== Neurospora crassa NCU00326 (Calcium homeostasis protein Regucalcin) ==

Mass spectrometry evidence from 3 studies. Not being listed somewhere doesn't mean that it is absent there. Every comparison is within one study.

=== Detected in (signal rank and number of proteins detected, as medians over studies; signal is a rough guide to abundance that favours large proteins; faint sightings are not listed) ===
conidia  #420 of 3600 (1 study)
mycelium  #690 of 3600 (1 study)
cultured cells  #1100 of 3200 (2 studies)